**Chlamydomonas reinhardtii CrMRP2 Putative ABC transporter [Q50JT7]**

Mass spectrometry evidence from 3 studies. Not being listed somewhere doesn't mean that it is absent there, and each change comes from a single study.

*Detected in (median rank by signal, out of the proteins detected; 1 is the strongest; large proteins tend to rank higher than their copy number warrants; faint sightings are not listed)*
- cultured cells: no. 4300 of 7100 (1 study)

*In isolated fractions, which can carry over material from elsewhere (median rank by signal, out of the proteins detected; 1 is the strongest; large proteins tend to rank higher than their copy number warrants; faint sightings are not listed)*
- thylakoids, BN-PAGE gel region: no. 160 of 820 (1 study)
- cultured cells, extracellular vesicles: no. 430 of 1400 (1 study)